## Mdga2, MAM domain-containing glycosylphosphatidylinositol anchor protein 2, Rattus norvegicus [P60756]

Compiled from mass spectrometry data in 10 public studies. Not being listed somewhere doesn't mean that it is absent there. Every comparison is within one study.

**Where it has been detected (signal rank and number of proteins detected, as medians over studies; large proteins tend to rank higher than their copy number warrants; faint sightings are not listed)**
* lateral septum	#1200 of 3800 (1 study)
* frontal cortex	#1900 of 6700 (1 study)
* medial prefrontal cortex	#2200 of 4500 (1 study)
* nucleus accumbens	#2700 of 5900 (2 studies, 2300 to 3000)
* hippocampus	#3500 of 8000 (3 studies, 2700 to 3600)
* cortical neurons	#3000 of 4700 (1 study)
* neurointermediate lobe of pituitary	#4600 of 7400 (2 studies, 4100 to 5100)

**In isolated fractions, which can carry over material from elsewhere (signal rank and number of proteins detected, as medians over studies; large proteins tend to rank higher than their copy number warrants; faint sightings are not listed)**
* frontal cortex, synaptosomes	#1500 of 6700 (1 study)